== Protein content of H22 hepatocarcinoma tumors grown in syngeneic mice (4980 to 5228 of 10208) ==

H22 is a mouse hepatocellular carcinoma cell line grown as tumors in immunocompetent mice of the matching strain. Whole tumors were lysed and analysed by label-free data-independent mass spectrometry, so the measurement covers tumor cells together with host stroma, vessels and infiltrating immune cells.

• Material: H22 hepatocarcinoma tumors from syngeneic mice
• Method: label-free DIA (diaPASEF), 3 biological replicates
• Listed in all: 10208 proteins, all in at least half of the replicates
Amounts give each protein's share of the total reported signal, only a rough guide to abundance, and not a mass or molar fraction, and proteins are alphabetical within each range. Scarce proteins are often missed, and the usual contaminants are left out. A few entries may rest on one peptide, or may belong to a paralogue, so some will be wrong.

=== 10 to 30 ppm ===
• Aamdc
• Abhd5
• Abitram
• Adipor1
• Aftph
• Agtpbp1
• Aida
• Akap8l
• Alg3
• Appl2
• Arfip2
• Arg2
• Ark2n
• Armh3
• Arpp19
• Asf1a
• Aspa
• Atp6v1e2
• Atxn2
• B3galt6
• B3gat3
• Bacc1
• Bcat1
• Birc5
• Bloc1s4
• Bloc1s5
• Brap
• Brca1
• Btd
• Bud31
• C5ar1
• Calcoco1
• Cask
• Casp7
• Cbll1
• Ccdc184
• Ccdc59
• Ccnl1
• Cd200
• Cd55b
• Cdc26
• Cdk16
• Cfap418
• Chkb
• Clcc1
• Clcn7
• Cnrip1
• Coq3
• Coq8b
• Crls1
• Ctdnep1
• Ctdsp1
• Cuedc2
• Cwc22
• Cyb561d2
• Cygb
• Def6
• Degs1
• Diaph2
• Dnajc15
• Dph7
• Dtnbp1
• Dusp12
• Dynlt2b
• Elp5
• Elp6
• Ep300
• Errfi1
• Espl1
• Exoc6b
• Ezh2
• F13b
• Faap100
• Faim
• Fam234a
• Fbxl20
• Fbxo28
• Fbxo30
• Fbxo5
• Fbxo7
• Fcsk
• Folr2
• Fosl2
• Fry
• Galc
• Gfi1b
• Gk
• Gmeb2
• Gmip
• Golt1b
• Gp1bb
• Grpel2
• Gsta4
• H2-K1
• Haus3
• Helb
• Hip1r
• Hnmt
• Hps6
• Hsf1
• Hspa1l
• Hus1
• Ifi44l
• Igfbp4
• Ikbkg
• Il24
• Kdsr
• Kgd4
• Kif20a
• Klc2
• Klhl9
• Laptm4a
• Lifr
• Lin7a
• Lmbrd2
• Lonp2
• Loxl3
• Lrch1
• Mad2l1bp
• Maip1
• Map2k6
• Mapk7
• Mapkapk3
• Mblac2
• Mcfd2
• Med22
• Med27
• Mettl14
• Mettl17
• Mfsd5
• Micu1
• Mief1
• Mios
• Mlst8
• Mmab
• Mocs2
• Morf4l1
• Mrgpra2b
• Mrpl55
• Mterf3
• Mtg1
• Mtmr14
• Myh8
• Mzt1
• Nanp
• Ndufa1
• Nedd9
• Nfx1
• Nme7
• Notch2
• Nxt1
• Optn
• Orm1
• Otud6a
• Pank3
• Paxbp1
• Pdk3
• Pdlim4
• Pdrg1
• Pex13
• Pfkfb2
• Phactr1
• Pi4kb
• Pigb
• Pikfyve
• Pip5k1c
• Pole
• Ppp1r12c
• Prkaa2
• Pros1
• Prpf18
• Ptcd2
• Ptdss1
• Ptk2b
• Ptk7
• Ptpre
• Pts
• Pus3
• Qrich1
• Rab13
• Rab24
• Rab4a
• Rbl1
• Rbm19
• Rcc1l
• Retsat
• Rfwd3
• Rps6kc1
• Rrp8
• Rsl24d1
• Rtkn
• Samsn1
• Sap30
• Sbno2
• Selenop
• Selenow
• Sgpp1
• Ska2
• Slc11a2
• Slc25a30
• Slc35a1
• Slc49a4
• Slu7
• Smarcd1
• Spast
• Srl
• Stk26
• Syngr1
• Tada3
• Taok2
• Tatdn1
• Tbc1d4
• Terf2
• Tex30
• Tfb1m
• Tgfbr1
• Tinf2
• Tipin
• Tjap1
• Tmem131l
• Tmem147
• Tmem38a
• Tmem63a
• Tox4
• Tpcn2
• Tpst2
• Trim65
• Tsen34
• Tstd3
• Ttc9c
• Tubgcp3
• Uimc1
• Usp25
• Vps33b
• Vps41
• Vsir
• Washc3
• Wasl
• Wdfy2
• Wdr41
• Wdr54
• Xpo6
• Yeats4
• Yif1b
• Ylpm1
• Ythdc2
• Zdhhc13
• Znf414
• Zwilch